== Calf articular cartilage explants under TNFα/IL-6/sIL-6R: dexamethasone versus no dexamethasone ==

Calf knee cartilage explants were exposed to TNFα, IL-6 and soluble IL-6 receptor to model inflammatory cartilage breakdown. Half also received 100 nM dexamethasone, a glucocorticoid that represses many inflammatory genes. Medium from days 4 to 20 was compared between the two.

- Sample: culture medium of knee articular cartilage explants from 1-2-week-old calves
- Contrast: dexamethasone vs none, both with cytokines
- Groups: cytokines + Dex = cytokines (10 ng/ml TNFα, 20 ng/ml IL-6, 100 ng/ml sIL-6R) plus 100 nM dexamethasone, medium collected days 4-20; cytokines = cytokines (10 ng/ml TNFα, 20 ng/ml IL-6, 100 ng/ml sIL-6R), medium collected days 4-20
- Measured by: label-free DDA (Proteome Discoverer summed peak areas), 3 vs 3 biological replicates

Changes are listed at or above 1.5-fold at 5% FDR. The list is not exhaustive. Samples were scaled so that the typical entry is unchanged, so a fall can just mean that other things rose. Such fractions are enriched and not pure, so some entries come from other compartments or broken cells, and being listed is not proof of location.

Of 477 proteins tested, 32 were higher and 34 lower in “cytokines + Dex” than in “cytokines”.

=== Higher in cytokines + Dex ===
- CCN2 – CCN family member 2 | 34x
- SPON1 – Spondin-1 | 25x
- SAA1 – Serum amyloid A protein | 16x
- NPTX2 – Neuronal pentraxin 2 | 13x
- PTX3 – Pentraxin-related protein PTX3 | 10x
- DKK3 – DKK3 protein | 8x
- TNFRSF6B – TNF receptor superfamily member 6b | 7.6x
- IGFBP7 – Insulin like growth factor binding protein 7 | 6.4x
- EGFR – Receptor protein-tyrosine kinase | 6.2x
- FN1 – Embryo-specific fibronectin 1 transcript variant | 4.9x
- LOX – LOX protein | 4.7x
- GSN – Gelsolin | 4.1x
- CLSTN1 – Calsyntenin 1 | 4x
- ELN – Elastin | 3.8x
- SPARC – SPARC | 3.7x
- SERPINE1 – Plasminogen activator inhibitor 1 | 3.1x
- COL9A3 – Collagen type IX alpha 3 chain | 2.7x
- CD109 – CD109 molecule | 2.7x
- COL9A1 – Collagen type IX alpha 1 chain | 2.7x
- PLOD1 – Procollagen-lysine,2-oxoglutarate 5-dioxygenase 1 | 2.5x
- SCRG1 – SCRG1 protein | 2.2x
- APOD – Apolipoprotein D | 2x
- ANXA1 – Annexin | 1.9x
- MIA – Melanoma-derived growth regulatory protein | 1.9x
- CHST11 – Carbohydrate sulfotransferase | 1.9x
- COL2A1 – Collagen alpha-1(II) chain | 1.8x
- XYLT1 – Xylosyltransferase 1 | 1.8x
- PGLYRP1 – Peptidoglycan recognition protein 1 | 1.7x
- LOXL3 – Lysyl oxidase like 3 | 1.7x
- SUSD5 – Sushi domain containing 5 | 1.7x
- BRN – Brain ribonuclease | 1.6x

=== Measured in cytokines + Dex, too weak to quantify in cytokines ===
- ANGPTL7 – Angiopoietin-related protein 7 | 3/3 replicates

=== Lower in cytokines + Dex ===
- THBS2 – Thrombospondin-2 | 34x
- IGFBP5 – Insulin-like growth factor-binding protein 5 | 20x
- PTGDS – Prostaglandin-H2 D-isomerase | 18x
- VCAM1 – Vascular cell adhesion molecule-1 7D variant | 15x
- MMP9 – Matrix metalloproteinase | 14x
- MMP3 – Matrix metalloproteinase | 12x
- LOC100848085 – Matrix metalloproteinase | 8.5x
- IGFBP4 – Insulin-like growth factor-binding protein 4 | 8x
- CDA – Cytidine deaminase | 5.7x
- VEGFA – Vascular endothelial growth factor A | 5.5x
- GDF6 – Growth/differentiation factor 6 | 5.5x
- CD44 – CD44 antigen | 5.3x
- CSF1 – Macrophage colony-stimulating factor 1 | 5.1x
- MARCKS – Myristoylated alanine-rich C-kinase substrate | 4.6x
- PXYLP1 – 2-phosphoxylose phosphatase 1 | 3.4x
- NT5E – 5'-nucleotidase | 3.4x
- S100A2 – Protein S100-A2 | 3.2x
- FBN1 – Fibrillin-1 | 3.2x
- IGF2 – Insulin-like growth factor 2 | 3.1x
- BMP1 – Metalloendopeptidase | 2.9x
- GRN – Granulin precursor | 2.7x
- CD14 – Monocyte differentiation antigen CD14 | 2.5x
- TNFRSF11B – Tumor necrosis factor receptor superfamily member 11B | 2.3x
- CHI3L1 – Chitinase-3-like protein 1 | 2.2x
- SEMA3C – Semaphorin-3C | 2.1x
- NUCB1 – Nucleobindin-1 | 2.1x
- B2M – Beta-2-microglobulin | 2x
- HAPLN3 – Hyaluronan and proteoglycan link protein 3 | 2x
- SPP1 – Osteopontin | 1.8x
- SERPING1 – Uncharacterized protein | 1.7x
- C1S – Complement C1s subcomponent | 1.7x
- S100A4 – Protein S100-A4 | 1.7x
- PLEC – Plectin | 1.7x
- CTSB – Cathepsin B | 1.6x

CCN2 and spondin-1 show the largest rises, along with serum amyloid A, neuronal pentraxin 2 and pentraxin 3. Dexamethasone lowers release of MMP3, MMP9, VCAM1, CSF1 and VEGFA, consistent with suppression of the cytokine response. Release of type II and IX collagen fragments is also modestly higher with dexamethasone.